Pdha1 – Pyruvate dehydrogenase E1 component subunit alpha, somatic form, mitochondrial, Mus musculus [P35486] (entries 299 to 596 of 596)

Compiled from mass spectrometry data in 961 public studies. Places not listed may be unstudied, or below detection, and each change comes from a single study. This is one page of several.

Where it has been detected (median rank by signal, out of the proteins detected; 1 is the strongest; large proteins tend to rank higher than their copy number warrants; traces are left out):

  muscle satellite cells: rank 790 of 2700 (1 study)
  Hoxb8 progenitor cells: rank 1100 of 4800 (1 study)
  alveolar macrophages: rank 970 of 4000 (1 study)
  pre-B cells: rank 840 of 3000 (2 studies, 640 to 1000)
  Pfa1 embryonic fibroblasts: rank 680 of 1900 (1 study)
  ML-1 cells: rank 1300 of 7000 (1 study)
  liver endothelial cells: rank 1000 of 4100 (1 study)
  bone marrow monocytes: rank 1000 of 4100 (1 study)
  embryo head: rank 1400 of 7400 (1 study)
  cortical GFP-negative cells: rank 990 of 3900 (2 studies, 980 to 1000)
  TtT/GF cells: rank 710 of 2000 (1 study)
  colon secretory progenitor cells: rank 540 of 1100 (1 study)
  lung neutrophils: rank 1000 of 4000 (2 studies, 490 to 1600)
  induced regulatory T cells: rank 1000 of 3800 (1 study)
  RIL-175 cells: rank 720 of 1900 (1 study)
  ileum (Mus musculus with Schistosoma mansoni): rank 540 of 1100 (1 study)
  CT26 cells: rank 770 of 2100 (1 study)
  E0771 cells: rank 1300 of 6000 (1 study)
  Hoxb8-derived neutrophils: rank 1100 of 3900 (1 study)
  preMegE bone marrow progenitors: rank 1100 of 4200 (1 study)
  lung tumor-derived cells: rank 760 of 1800 (1 study)
  neocortex: rank 1300 of 5100 (1 study)
  colonic mucus: rank 710 of 1500 (1 study)
  intestinal smooth muscle: rank 570 of 960 (1 study)
  hepatocellular carcinoma tumor: rank 620 of 1100 (1 study)
  Pfa1 cells: rank 1200 of 4100 (1 study)
  C2C12 myoblasts: rank 790 of 1700 (1 study)
  testis: rank 1500 of 5500 (8 studies, middle half 1100 to 1700)
  mast cells: rank 1600 of 6600 (1 study)
  synovial fluid cells: rank 1100 of 3100 (1 study)
  tail tendon: rank 990 of 2300 (1 study)
  MutuDC cells: rank 1700 of 6400 (1 study)
  cecal submucosal edema: rank 960 of 2100 (1 study)
  round spermatids: rank 1700 of 6100 (2 studies, 560 to 2800)
  cortical projection neurons: rank 810 of 1400 (1 study)
  abscess interface (Mus musculus with Staphylococcus aureus): rank 1000 of 2200 (1 study)
  cortical thymic epithelial cells: rank 1200 of 2900 (1 study)
  intestinal crypts: rank 1400 of 3800 (2 studies, 510 to 2200)
  blood myeloid cells: rank 1700 of 6000 (1 study)
  activated T cells: rank 1100 of 2300 (1 study)
  reticulocytes: rank 1000 of 2000 (1 study)
  spermatocytes: rank 2000 of 7000 (1 study)
  lens: rank 1300 of 3100 (2 studies, 1100 to 1600)
  bone marrow-derived macrophages (Mus musculus with Mycobacterium avium): rank 1100 of 2100 (1 study)
  RAW264.7 cells (Mus musculus with Streptococcus suis): rank 1300 of 2800 (1 study)
  kidney abscess (Mus musculus with Staphylococcus aureus): rank 1100 of 2100 (1 study)
  hippocampal graft (Homo sapiens with Mus musculus): rank 2300 of 7600 (1 study)
  peripheral nerve: rank 1400 of 2900 (1 study)
  cerebrospinal fluid: rank 1100 of 1700 (2 studies, 440 to 1800)
  KPK cells: rank 1700 of 3700 (1 study)
  KP-1 cells: rank 1700 of 3600 (1 study)
  saliva: rank 1500 of 2700 (1 study)

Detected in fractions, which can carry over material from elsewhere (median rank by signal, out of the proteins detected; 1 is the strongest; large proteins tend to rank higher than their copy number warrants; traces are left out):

  brown adipocytes, mitochondria: rank 24 of 3200 (1 study)
  heart left ventricle, soluble fraction: rank 27 of 3800 (1 study)
  brown adipose tissue, mitochondria: rank 22 of 1100 (7 studies, 19 to 30)
  hippocampus, P2 membrane fraction: rank 45 of 2900 (1 study)
  brain, mitochondria: rank 48 of 2400 (3 studies, 35 to 65)
  prefrontal cortex, synaptic membranes: rank 56 of 3100 (1 study)
  cerebral cortex, synaptic fraction: rank 42 of 1700 (1 study)
  cerebral cortex, synaptoneurosomes: rank 88 of 5500 (2 studies, 85 to 90)
  cerebral cortex, synaptosomes: rank 100 of 6400 (2 studies, 77 to 120)
  skeletal muscle, mitochondria: rank 23 of 340 (3 studies, 20 to 23)
  heart, membranes: rank 78 of 3800 (2 studies, 47 to 110)
  kidney tubular epithelial cells, mitochondria: rank 50 of 1400 (1 study)
  gastrocnemius muscle, soluble fraction: rank 91 of 4300 (1 study)
  hippocampus, synaptic membranes: rank 76 of 2900 (1 study)
  synaptosomes: rank 69 of 2300 (2 studies, 65 to 73)
  hepatic stellate cells, membranes: rank 91 of 3900 (1 study)
  heart, mitochondria: rank 45 of 890 (16 studies, middle half 35 to 69)
  heart, decellularized extracellular matrix: rank 79 of 2600 (1 study)
  brain and spinal cord, myelin: rank 110 of 4400 (1 study)
  striatum, synaptosomes: rank 110 of 4300 (2 studies, 77 to 140)
  hippocampus, synaptosomes: rank 110 of 3900 (6 studies, 66 to 140)
  striatum, synaptic mitochondria: rank 56 of 1000 (1 study)
  cerebellum, synaptic membranes: rank 98 of 3000 (1 study)
  small intestinal epithelial cells, membranes: rank 140 of 6400 (1 study)
  macrophages, ribosomes: rank 70 of 1400 (1 study)
  striatum synaptosomes, synaptosomes: rank 94 of 2500 (1 study)
  mesothelial cells, cytosol: rank 110 of 2600 (1 study)
  skeletal muscle, soluble fraction: rank 120 of 3100 (1 study)
  skeletal muscle, cytosol: rank 83 of 1500 (1 study)
  skeletal muscle, insoluble fraction: rank 91 of 1800 (1 study)
  brain, membranes: rank 130 of 3700 (4 studies, 28 to 180)
  retina, membranes: rank 150 of 4200 (1 study)
  spinal cord, insoluble fraction: rank 140 of 3800 (1 study)
  brain, synaptoneurosomes: rank 150 of 4300 (1 study)
  kidney, mitochondria: rank 80 of 1100 (2 studies, 77 to 84)
  brain, mitochondrial-derived vesicles: rank 44 of 330 (1 study)
  mesothelial cells, membranes: rank 200 of 6000 (1 study)
  kidney, nuclear extract: rank 220 of 7200 (1 study)
  skeletal muscle, integral membranes: rank 88 of 1100 (1 study)
  inferior colliculus, synaptosome-enriched P2 fraction: rank 190 of 4700 (1 study)
  cerebellar neurons, axons: rank 99 of 1100 (1 study)
  hippocampus, FACS-sorted mossy fiber synaptosomes: rank 150 of 2400 (1 study)
  embryonic fibroblasts, membranes: rank 200 of 3700 (1 study)
  brain microvessels, microvascular fragments: rank 310 of 9100 (1 study)
  cerebral cortex, cytosol: rank 300 of 8200 (1 study)
  forebrain, integral membranes: rank 150 of 1900 (1 study)
  hippocampus, autophagic vesicles: rank 150 of 1800 (1 study)
  striatum, synaptic membranes: rank 180 of 2700 (2 studies, 130 to 230)
  bone marrow, membranes: rank 330 of 8500 (1 study)
  brain, synaptosomes: rank 170 of 1800 (1 study)
  cortical neuron soma, soma: rank 300 of 5800 (1 study)
  triceps brachii muscle, soluble fraction: rank 110 of 720 (1 study)
  GT1-7 cells, mitochondria: rank 250 of 3400 (1 study)
  liver, mitochondria: rank 180 of 1600 (9 studies, middle half 170 to 250)
  hippocampus, cytosol: rank 390 of 7800 (1 study)
  kidney, extracted fraction: rank 220 of 2300 (1 study)
  skeletal muscle, myofibrillar fraction: rank 150 of 1100 (1 study)
  liver, membranes: rank 270 of 3500 (1 study)
  tail tendon, soluble fraction: rank 250 of 2600 (1 study)
  embryonic stem cells, ribosome pellet: rank 130 of 730 (1 study)
  striatum, crude synaptosomes: rank 150 of 830 (1 study)
  brain, synaptic vesicles: rank 300 of 3100 (1 study)
  lung, nuclear extract: rank 470 of 7400 (1 study)
  heart, integral membranes: rank 190 of 1100 (1 study)
  liver, cytoplasm: rank 470 of 6600 (1 study)
  frontal cortex, synaptosomes: rank 320 of 3000 (1 study)
  primary myoblasts, cytoplasm: rank 380 of 3800 (1 study)
  embryonic tissues, ribosomes: rank 150 of 570 (1 study)
  triceps brachii muscle, myofibrillar fraction: rank 140 of 460 (1 study)
  GT1-7 cells, light organelle pellet: rank 390 of 3500 (1 study)
  embryonic stem cells, ribosome-associated proteins: rank 180 of 730 (1 study)
  liver, nuclear extract: rank 540 of 6500 (1 study)
  cortical neurons, axons: rank 230 of 1100 (1 study)
  hippocampus, soluble fraction: rank 260 of 1500 (1 study)
  retina photoreceptor segments, photoreceptor segments: rank 370 of 3000 (1 study)
  cerebral cortex, synaptic membranes: rank 230 of 1100 (1 study)
  cortical neuron neurites, neurites: rank 480 of 4500 (1 study)
  brain, myelin: rank 230 of 1000 (3 studies, 190 to 440)
  brain, nucleus: rank 400 of 3100 (1 study)
  brain, amyloid plaques: rank 180 of 610 (1 study)
  cortical neurons, membranes: rank 340 of 1900 (1 study)
  neocortex, 80S ribosomes: rank 370 of 2200 (1 study)
  sciatic nerve, myelin: rank 250 of 1000 (1 study)
  stem cells, chromatin: rank 530 of 4300 (1 study)
  testis, 80S ribosomes: rank 310 of 1400 (1 study)
  gonadal white adipocytes, culture medium: rank 750 of 6900 (1 study)
  C2C12 cells, cytoplasm: rank 760 of 6900 (1 study)
  splenic dendritic cells, intracellular compartment: rank 360 of 1500 (1 study)
  urinary bladder, integral membranes: rank 400 of 1800 (1 study)
  pancreas, extracellular matrix-enriched fraction: rank 330 of 1200 (1 study)
  iKras PDAC cells, OOPS organic phase: rank 500 of 2800 (1 study)
  liver, extracellular matrix: rank 520 of 2800 (1 study)
  B16-F10 cells, extracellular vesicles: rank 410 of 1500 (1 study)
  embryonic stem cells, nuclear extract: rank 620 of 3200 (2 studies, 450 to 800)
  C2C12 cells, nucleus: rank 860 of 5800 (1 study)
  intestinal organoids, mitochondria: rank 590 of 2700 (1 study)
  embryonic stem cells, cytosol: rank 700 of 3300 (1 study)
  primary hepatocytes, insoluble fraction: rank 600 of 2200 (1 study)
  embryonic stem cells, nucleus: rank 1200 of 5400 (2 studies, 1100 to 1200)
  pluripotent stem cells, chromatin: rank 1200 of 5600 (1 study)
  pancreas, soluble fraction: rank 1100 of 4000 (1 study)
  bone marrow neutrophils, neutrophil extracellular traps (Mus musculus with SFTS virus): rank 1200 of 4200 (1 study)
  small intestinal epithelial cells, cytosol: rank 1300 of 4900 (1 study)

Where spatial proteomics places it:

  mitochondrion: cortical neurons, liver, E14TG2a cells, RAW264.7 cells

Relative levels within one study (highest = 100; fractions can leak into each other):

  brown adipose tissue mitochondria 100, heart mitochondria 66, kidney mitochondria 20, liver mitochondria 9
  blastocyst 100, morula 66, 1-cell embryo 48, metaphase II oocytes 47, down to germinal vesicle oocytes 42
  left ventricle 100, right ventricle 90, left atrium 35, right atrium 31
  heart 100, skeletal muscle 87, telencephalon 63, cerebellum 62, down to liver 42
  kidney 100, lung 29, thymus 6, spleen 6
  skeletal muscle 100, muscle-tendon junction 93, tendon 34
  brain 100, kidney 96, liver 44
  heart 100, skeletal muscle 61, brain 30, subcutaneous white adipose tissue 16, down to small intestine 2
  dorsal spinal cord 100, dorsal root ganglion 54, sciatic nerve 35, paw skin 25
  fractions of neural stem cells: nucleus 100, whole 58, cytosol 42
  fractions of 4T1 cells: blebbisomes 100, 2800 g pellet 38, motile vesicles 32, large extracellular vesicles 12, down to small extracellular vesicles 1

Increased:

  quizartinib (24 h) vs untreated — mouse Ba/F3 cells expressing FLT3-ITD with the insertion in the juxtamembrane domain — 1.5× (n=4)
  blastocyst vs full-grown oocyte — blastocysts from C57BL/6J female x PWK/PhJ male mice, cultured in vitro from 8-cell embryos vs full-grown oocytes of C57BL/6J female mice — 1.9× (n=2)
  Candida albicans infection (5 days) vs PBS injection — flow-sorted bone marrow neutrophils of adult mice — 1.6× (n=3)
  4 weeks vs 1 week of age — brain of C57BL/6J mice — 2.9× (n=9)
  CYLD-deficient vs wild-type, day 3 of reprogramming — mouse embryonic fibroblasts and early iPSC colonies during reprogramming with Yamanaka factors — 1.8× (n=3)
  CYLD-deficient vs wild-type, day 4 of reprogramming — mouse embryonic fibroblasts and early iPSC colonies during reprogramming with Yamanaka factors — 1.5× (n=3)
  COX10 knockout vs wild type — gastrocnemius muscle of adult male mice — 1.6× (n=3)
  Ssbp1 knockout vs control — ultrapure mitochondria isolated from hearts of 17-week-old mice — 1.5× (n=5)
  hypoxia (10% O2) 48 h vs normoxia — mouse HL-1 cardiomyocyte cells — 1.5× (n=3)
  4 weeks vs 1 week of age — kidney of C57BL/6J mice — 2.9× (n=10)
  IMT vs vehicle, both on a chow diet — liver tissue of adult male C57BL/6N mice on a chow diet — 1.6× (n=3)
  4 weeks vs 1 week of age — liver of C57BL/6J mice — 1.8× (n=10)
  cisplatin-treated alveolar lesions vs vehicle-treated central lesions — microdissected small cell lung cancer tumor areas from formalin-fixed lungs of RPF genetically engineered mice — 2× (n=3)
  Ndufs4 knockout vs non-targeting control — allograft tumors of mouse melanoma cells grown in C57BL/6 mice — 1.3× (n=4)
  postnatal day 15 vs day 10 — oocytes isolated from mouse ovaries — 1.8× (n=6)
  overfeeding-induced obesity vs ad libitum obesity — conditioned medium from ex vivo cultured perigonadal adipose tissue of adult male C57BL/6J mice — 3× (n=5)
  24 h 2D culture of primary hepatocytes vs whole liver — primary hepatocytes isolated from liver of adult male C57BL/6NTac mice and 2D-cultured vs liver of adult male C57BL/6NTac mice — 2.6× (n=8)
  Mfn2 knockout vs control, at 8 weeks — YFP-high sorted Purkinje neurons of mice — 1.5× (n=3)
  zygotene vs leptotene spermatocytes — sorted male germ cells from mouse testis — 1.5× (n=3)
  cold (5 °C) vs thermoneutral (30 °C), 3 weeks — subcutaneous white adipose tissue of male C57BL/6J mice — 4.9× (n=5)
  human aromatase overexpression (AROM+) vs wild type — testis of 11-month-old male mice — 2.3× (n=3)
  5% protein vs 20% protein diet, both high-carbohydrate, wild type — white adipose tissue of mice — 3.2× (n=4)

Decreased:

  Lactobacillus reuteri lysate vs untreated, day 8 of differentiation — 3T3-L1 adipocytes differentiated in culture — 1.8× (n=4)
  anti-CD40 + IL-4 (40 h) vs naive — B cells purified from lymph nodes of adult C57BL/6 mice — 1.7× (n=3)
  anti-IgM + IL-4 (40 h) vs naive — B cells purified from lymph nodes of adult C57BL/6 mice — 1.7× (n=3)
  mTOR inhibitor (5 days) vs normal E4.5 — single pre-implantation mouse embryos — 1.5× (n=4)
  Compound 27 Elovl1 inhibitor (7 days) vs vehicle — membrane fraction of bone marrow cells from INR leukemic mice co-cultured with bone marrow endothelial cells — 3.8× (n=3)
  high-fat diet vs normal chow diet — interscapular brown adipose tissue of mice — 1.5× (n=4)
  sorafenib vs DMSO — C2C12 mouse myotubes — 1.8× (n=3)
  wild-type C. rodentium-attached cells (6 dpi) vs uninfected — EpCAM+ colonic epithelial cells sorted from distal colon of C57BL/6 mice — 1.5× (n=3)
  Usp30 knockout vs wild type, IL-2 maintained — in vitro activated cytotoxic T lymphocytes from mouse, maintained in IL-2 — 3.5× (n=4)
  Usp30 knockout vs wild type, both restimulated with anti-CD3 for 4.5 h — in vitro activated cytotoxic T lymphocytes from mouse, maintained in IL-2 — 3.3× (n=4)
  Usp30 knockout vs wild type, both restimulated with anti-CD3 for 4.5 h plus cycloheximide — in vitro activated cytotoxic T lymphocytes from mouse, maintained in IL-2 — 3.6× (n=4)
  RAPIDASH eluate vs sucrose cushion pellet — ribosome-associated proteins enriched by RAPIDASH from mouse E14 embryonic stem cells vs ribosome-containing sucrose cushion pellet from mouse E14 embryonic stem cells — 1.5× (n=3)
  epiblast-like cells (48 h differentiation) vs naive embryonic stem cells, both wild type — epiblast-like cells differentiated for 48 h from mouse J1 embryonic stem cells vs naive mouse J1 embryonic stem cells cultured in 2i/LIF — 1.7× (n=3)
  8 weeks high-fat diet vs 8 weeks regular chow — epididymal visceral white adipose tissue of mice — 1.9× (n=5)
  4 weeks high-fat diet then 4 weeks chow vs 8 weeks regular chow — epididymal visceral white adipose tissue of mice — 2.1× (n=5)
  120 h vs 0 h — mouse embryonic stem cell-derived gastruloids — 1.6× (n=3)
  heterozygous Chchd10 mutant knock-in vs wild type — heart tissue of mice — 1.6× (n=4)
  Rbm20 R636Q knock-in vs wild type — NP-40 soluble fraction of left ventricles of 14-17 week old mice — 1.3× (n=6)
  extracellular Kdo2-lipid A (1 ng/mL, 24 h) vs untreated — immortalized bone-marrow-derived macrophages from mice — 1.5× (n=3)
  Pam3CSK4 priming then transfected Kdo2-lipid A vs untreated — immortalized bone-marrow-derived macrophages from mice — 1.9× (n=3)
  Pam3CSK4 priming then transfected lipid IVa vs untreated — immortalized bone-marrow-derived macrophages from mice — 2.7× (n=3)
  high-fat diet-induced obesity vs chow-fed control — inguinal white adipose tissue of adult male C57BL/6J mice — 1.6× (n=5)
  unilateral ureteral obstruction vs sham operation — kidney of adult mice — 3.8× (n=5)
  Fbxl4 knockout vs wild type — liver of 1-year-old mice — 1.6× (n=3)
  CCl4 vs olive oil control — liver of male C57BL/6 mice — 1.4× (n=3)
  hepatocyte Tsc1 knockout with RagA GTP vs wild type — livers of adult female mice after 24 h fasting — 1.4× (n=4)
  valinomycin vs vehicle — mouse NIH-3T3 fibroblasts — 5.2× (n=3)
  Pkp2 conditional knockout vs control — right ventricle of mice — 1.9× (n=5)
  homozygous R349P desmin knock-in vs wild type, type I fibers — laser-microdissected type I fibers of soleus and tibialis anterior muscle from mice — 1.9× (n=3)
  homozygous R349P desmin knock-in vs wild type, type IIa fibers — laser-microdissected type IIa fibers of soleus and tibialis anterior muscle from mice — 2.9× (n=3)
  activated (CD11a-positive) vs control (CD11a-negative) CD4+ T cells, in P2rx7 knockout mice — flow-sorted splenic CD4+ T cells from Plasmodium chabaudi-infected mice at day 6 of infection — 1.7× (n=3)
  smooth muscle-specific LRP1 knockout vs wild type — superior mesenteric artery of 14-week-old mice — 1.7× (n=4)
  Mov10l1 conditional knockout vs littermate control — testes of adult mice — 1.6× (n=5)
  high-fat diet vs control diet — visceral white adipose tissue of adult male C57BL/6 mice — 1.6× (n=6)

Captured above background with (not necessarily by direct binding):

  Twinkle-APEX2 vs empty vector — APEX2 proximity-labelling streptavidin pull-downs from mouse C2C12 myoblasts — quantified only in Twinkle-APEX2 (n=3)
  Twinkle-K320E-APEX2 vs empty vector — APEX2 proximity-labelling streptavidin pull-downs from mouse C2C12 myoblasts — quantified only in K320E-APEX2 (n=3)
  10 µM sterculic acid vs vehicle, both after 100 ng/mL LPS for 24 h — streptavidin pull-downs of biotin-tetrazine clicked proteins from mouse DC2.4 dendritic cells — 2× (n=3)
  anti-TBL1XR1 pull-down vs anti-FLAG control pull-down — anti-TBL1XR1 pull-downs from mouse MIN6 insulinoma cells vs anti-FLAG control pull-downs from mouse MIN6 insulinoma cells — 6.9× (n=4)
  SSBP1 antibody vs PABPC1 antibody — antibody-guided proximity-labeling pull-downs from mouse RAW264.7 macrophage cells — 3.5× (n=3)
  TurboID-TTP pull-down vs TurboID alone, both after epoxomicin for 4 h — streptavidin pull-downs of biotinylated proteins from mouse RAW264.7 macrophage cells expressing TurboID — 3.1× (n=3)
  B2 SINE 5' fragment RNA pull-down vs biotin-only pull-down — sciatic nerve axoplasm of mice, pulled down with biotinylated RNA — 3.2× (n=3)
  B2 SINE 3' fragment RNA pull-down vs biotin-only pull-down — sciatic nerve axoplasm of mice, pulled down with biotinylated RNA — 2.7× (n=3)

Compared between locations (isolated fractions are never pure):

  big EVs vs small EVs — Mus musculus 4T1 cells — quantified only in big EVs (n=3)
  MoVes vs small EVs — extracellular vesicles from mouse 4T1 breast cancer cells — 38× higher (n=3)
  MoVes vs large EVs — extracellular vesicles from mouse 4T1 breast cancer cells — 2.3× higher (n=3)
  pericentric heterochromatin vs whole nuclei, brain — Mus musculus brain — 88× lower (n=3)
  isolated brain endothelial cells vs full brain tissue — Mus musculus — 2.4× lower (n=4)
  cTECs vs mTECs — Mus musculus — 1.4× lower (n=3)
  dentate gyrus granule cells vs CA pyramidal cells — Mus musculus — 1.5× lower (n=2)
  dorsal spinal cord vs dorsal root ganglia — Mus musculus — 1.9× higher (n=6)
  kidney vs liver — Mus musculus mitochondria — 2× higher (n=5)
  kidney vs liver, ZT4 — Mus musculus nuclear extract — 2.5× higher (n=3)
  kidney vs liver, ZT7 — Mus musculus nuclear extract — 4× higher (n=3)
  kidney vs liver, ZT10 — Mus musculus nuclear extract — 1.9× higher (n=3)
  abscess vs cortex, 4 days post infection — Mus musculus — 2.1× lower (n=3)
  abscess vs cortex, 10 days post infection — Mus musculus — 6.1× lower (n=2)
  left atrium vs left ventricle — heart tissue of mice — 2.7× lower (n=3)
  Lgr5-high cells vs Lgr5-low cells — Mus musculus — 1.6× lower (n=12)
  liver vs heart — Mus musculus mitochondria — 7.7× lower (n=5)
  lobule layer 8 vs lobule layer 1 — hepatocytes sorted by CD73 and E-cadherin from mouse liver — 1.7× lower (n=5)
  liver vs brain — Mus musculus — 1.8× lower (n=2)
  pericentric heterochromatin vs whole nuclei, liver — Mus musculus liver — quantified only in liver nuclei (n=3)
  liver vs brain — Mus musculus — 2.3× lower (n=2)
  lung vs kidney — Mus musculus — 4× lower (n=3)
  lung vs liver, ZT7 — Mus musculus nuclear extract — 2× higher (n=3)
  mesangial cells vs endothelial cells — Mus musculus — 1.8× higher (n=5)
  nucleus vs whole cell input — mouse neural stem cells — 1.7× higher (n=4)
  nucleus vs cytosol — mouse neural stem cells — 2.4× higher (n=4)
  outer nuclear layer vs photoreceptor segments, in control mice — Mus musculus — 4.2× lower (n=6)
  right atrium vs right ventricle — heart tissue of mice — 2.9× lower (n=3)
  TIS vs parental cell lysate — Mus musculus T-cell blasts — 4.7× lower (n=3)
  exosomes vs parental cell lysate — Mus musculus T-cell blasts — 9.8× lower (n=3)
  tendon vs central muscle — soleus muscle of mice, dissected into parts — 3× lower (n=4)
  tendon vs muscle-tendon junction — soleus muscle of mice, dissected into parts — 2.9× lower (n=4)

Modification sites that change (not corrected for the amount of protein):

  S232 phosphorylation (P35486): dexamethasone vs untreated, both insulin-stimulated — mouse 3T3-L1 adipocytes differentiated in culture — 2.9× higher (n=4)
  S232 phosphorylation (P35486): dexamethasone vs untreated, both unstimulated — mouse 3T3-L1 adipocytes differentiated in culture — 3× higher (n=4)
  S232 phosphorylation (P35486): JAK2 V617F vs wild-type JAK2, both untreated — mouse Ba/F3 pro-B cells expressing JAK2 — 2.5× lower (n=4)
  S232 phosphorylation (P35486): EPO vs untreated, wild-type JAK2 — mouse Ba/F3 pro-B cells expressing JAK2 — 2.2× higher (n=4)
  S232 phosphorylation (P35486): ruxolitinib and EPO vs EPO alone, wild-type JAK2 — mouse Ba/F3 pro-B cells expressing JAK2 — 2.1× lower (n=4)
  S232 phosphorylation (P35486): quizartinib (24 h) vs untreated — mouse Ba/F3 cells expressing FLT3-ITD with the insertion in the juxtamembrane domain — 5.9× higher (n=4)
  S232 phosphorylation (P35486): quizartinib (24 h) vs untreated — mouse Ba/F3 cells expressing FLT3-ITD with the insertion in the tyrosine kinase domain — 8.1× higher (n=4)
  S232 phosphorylation (P35486): 72 h of epiblast-like cell induction vs untreated — mouse embryonic stem cells (E14TG2a) differentiated towards epiblast-like cells — 3.3× lower (n=4)
  S232 phosphorylation (UID40510): 1 Gy X-rays vs unirradiated, 5 min after irradiation — mouse IB10 embryonic stem cells — 1.5× higher (n=6)
  S232 phosphorylation (P35486): ErbB2 knock-in with ERRα knockout vs wild type — hearts of 15-week-old male FVB mice — 7× lower (n=5)
  S232 phosphorylation (P35486): TrkC D240A;D242A knock-in vs wild type — hippocampus of 4-week-old mice — 1.5× higher (n=4)
  S232 phosphorylation (P35486): 450 mOsm/l medium vs 350 mOsm/l control, both at 37 °C — quiescent primary lung fibroblasts from mice, grown to confluence in culture — 1.5× lower (n=2)
  S232 phosphorylation (P35486): Fgfr2 lacking exon 18 vs full-length Fgfr2 — mouse NMuMG mammary epithelial cells stably expressing the indicated construct — 1.6× lower (n=4)
  S293 phosphorylation (P35486): dexamethasone vs untreated, both insulin-stimulated — mouse 3T3-L1 adipocytes differentiated in culture — 5.9× higher (n=4)
  S293 phosphorylation (P35486): dexamethasone vs untreated, both unstimulated — mouse 3T3-L1 adipocytes differentiated in culture — 3.6× higher (n=4)
  S293 phosphorylation (P35486): MEK inhibitor vs DMSO — mouse Ba/F3 pro-B cells expressing JAK2 V617F — 1.8× lower (n=4)
  S293 phosphorylation (P35486): 72 h of epiblast-like cell induction vs untreated — mouse embryonic stem cells (E14TG2a) differentiated towards epiblast-like cells — 2.9× lower (n=4)
  S293 phosphorylation (P35486): 32 °C vs 37 °C, both in 350 mOsm/l medium — quiescent primary lung fibroblasts from mice, grown to confluence in culture — 1.5× higher (n=2)
  S300 phosphorylation (P35486): dexamethasone vs untreated, both insulin-stimulated — mouse 3T3-L1 adipocytes differentiated in culture — 5.8× higher (n=4)
  S300 phosphorylation (P35486): dexamethasone vs untreated, both unstimulated — mouse 3T3-L1 adipocytes differentiated in culture — 3.6× higher (n=4)
  S300 phosphorylation (P35486): JAK2 V617F vs wild-type JAK2, both untreated — mouse Ba/F3 pro-B cells expressing JAK2 — 1.5× lower (n=4)
  S300 phosphorylation (P35486): ruxolitinib and EPO vs EPO alone, wild-type JAK2 — mouse Ba/F3 pro-B cells expressing JAK2 — 1.7× higher (n=4)
  S300 phosphorylation (P35486): quizartinib (24 h) vs untreated — mouse Ba/F3 cells expressing FLT3-ITD with the insertion in the juxtamembrane domain — 6.4× higher (n=4)
  S300 phosphorylation (P35486): 72 h of epiblast-like cell induction vs untreated — mouse embryonic stem cells (E14TG2a) differentiated towards epiblast-like cells — 2.9× lower (n=4)
  S300 phosphorylation (P35486): hepatocyte-specific Lkb1 knockout vs wild type, refed state — liver of adult male mice refed for 4 h after an 18 h fast — 4.1× lower (n=3)
  S300 phosphorylation (P35486): 32 °C vs 37 °C, both in 350 mOsm/l medium — quiescent primary lung fibroblasts from mice, grown to confluence in culture — 1.5× higher (n=2)
  S300 phosphorylation (P35486): day 3 vs day 1 after plating, Erk1 R84H — mouse NIH3T3 cell clones stably expressing human Erk1 — 2.7× lower (n=3)
  S327 phosphorylation (P35486): human ULK1 re-expression vs vector control, both starved in HBSS — ULK1/ULK2 double knockout mouse embryonic fibroblasts — 9× higher (n=5)
  T231 phosphorylation (P35486): dexamethasone vs untreated, both insulin-stimulated — mouse 3T3-L1 adipocytes differentiated in culture — 6.7× higher (n=4)
  T231 phosphorylation (P35486): dexamethasone vs untreated, both unstimulated — mouse 3T3-L1 adipocytes differentiated in culture — 4.7× higher (n=4)
  T231 phosphorylation (P35486): TrkC D240A;D242A knock-in vs wild type — cortex of 4-6 week-old mice — 1.5× higher (n=4)
  T231 phosphorylation (P35486): TrkC D240A;D242A knock-in vs wild type — hippocampus of 4-week-old mice — 1.5× higher (n=4)
  Y242 phosphorylation (P35486): pilocarpine-induced status epilepticus vs mock treatment, both 24 h after, diazepam given to both — hippocampus of adult male C57BL/6N mice — 1.3× higher (n=4)
  Y289 phosphorylation (P35486): dexamethasone vs untreated, both insulin-stimulated — mouse 3T3-L1 adipocytes differentiated in culture — 3.5× higher (n=4)
  Y289 phosphorylation (P35486): dexamethasone vs untreated, both unstimulated — mouse 3T3-L1 adipocytes differentiated in culture — 3.5× higher (n=4)